== asp-6 Aspartic protease 6 in Caenorhabditis elegans [O01530] ==

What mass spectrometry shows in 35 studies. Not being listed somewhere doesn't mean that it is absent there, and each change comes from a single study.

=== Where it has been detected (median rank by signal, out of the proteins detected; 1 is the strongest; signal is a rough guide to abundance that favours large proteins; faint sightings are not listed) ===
intestine: no. 81 of 2100 (1 study)
larva: no. 180 of 3300 (1 study)
L4 larva: no. 220 of 3800 (2 studies, 210 to 230)
whole body (Caenorhabditis elegans with Salmonella enterica): no. 72 of 320 (1 study)
whole animal: no. 280 of 4700 (4 studies, 240 to 540)
whole body: no. 280 of 4700 (11 studies, middle half 160 to 390)
whole organism: no. 430 of 4100 (6 studies, 130 to 730)
adult worm: no. 340 of 2100 (1 study)
whole worm: no. 290 of 1400 (1 study)
gravid adult: no. 480 of 3400 (1 study)
young adult: no. 480 of 3000 (4 studies, 340 to 600)
gonad: no. 650 of 2500 (1 study)
dauer larva: no. 1500 of 3100 (1 study)

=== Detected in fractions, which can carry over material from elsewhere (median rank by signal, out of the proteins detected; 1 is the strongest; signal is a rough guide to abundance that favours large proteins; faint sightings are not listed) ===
whole-animal lysate, soluble fraction: no. 170 of 4000 (1 study)
larva, soluble fraction: no. 110 of 790 (1 study)
L4 larva, mitochondria: no. 400 of 5900 (1 study)
whole animal, insoluble fraction: no. 670 of 3900 (1 study)

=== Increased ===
adult day 10 vs adult day 1 [single whole adult Caenorhabditis elegans worms]: 2.1-fold (n=10)
L3 larvae (exiting dauer) vs dauer larvae [whole daf-2(e1370) mutant Caenorhabditis elegans larvae]: 53-fold (n=3)
day 6 vs day 0, wild type [insoluble protein aggregates from Caenorhabditis elegans]: 2.6-fold (n=3)
daf-2(e1370) vs wild type, both at day 15 of adulthood [whole adult C. elegans worms]: 2.5-fold (n=4)
tif-1A RNAi vs control RNAi at adult day 12 [whole adult Caenorhabditis elegans worms fed E. coli HT115]: 1.6-fold (n=5)
Pseudomonas aeruginosa PA14 infection vs E. coli OP50 in wild-type worms [whole adult Caenorhabditis elegans wild-type N2 worms]: 2.4-fold (n=5)
Pseudomonas aeruginosa PA14 infection vs E. coli OP50 in npr-8 mutant worms [whole adult Caenorhabditis elegans npr-8 mutant worms]: 5.2-fold (n=5)
D76N β2-microglobulin expression vs control strain [whole day-5 adult Caenorhabditis elegans (smg-1 background strain PD8120) grown at 25°C]: 1.8-fold (n=3)

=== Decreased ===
tent-5(tm3504) mutant vs wild type [whole L4 larvae of Caenorhabditis elegans]: 1.6-fold (n=8)
ufd-3 mutant vs wild type [whole Caenorhabditis elegans worms]: 1.6-fold (n=3)
day 15 vs day 1 of adulthood, wild type [whole adult C. elegans worms]: 2.7-fold (n=4)
ncl-1 RNAi vs control RNAi at adult day 2 [whole adult Caenorhabditis elegans worms fed E. coli HT115]: 1.7-fold (n=5)
adult day 12 vs adult day 2, both control RNAi [whole adult Caenorhabditis elegans worms fed E. coli HT115]: 2.1-fold (n=5)
200 µg/mL silica nanoparticles vs water mock control [whole 4-day-old adult Caenorhabditis elegans EG1285 unc-47p::GFP GABAergic reporter worms]: 1.7-fold (n=6)
cisplatin (300 ug/ml, 6 h) vs untreated, in sek-1 mutants [1-day-old adult Caenorhabditis elegans sek-1 mutant worms]: 1.5-fold (n=4)

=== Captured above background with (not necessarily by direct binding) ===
mCherry::DRSH-1 pull-down vs wild-type control pull-down [anti-RFP pull-downs from gravid adult Caenorhabditis elegans]: 2.7-fold (n=4)

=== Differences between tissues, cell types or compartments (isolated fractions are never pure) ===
gonad vs intestine, single-worm tissue [Caenorhabditis elegans]: 16-fold lower (n=6)
gonad vs intestine, tissue pooled from five worms [Caenorhabditis elegans]: 12-fold lower (n=4)
gonad vs intestine [Caenorhabditis elegans]: 12-fold lower (n=3)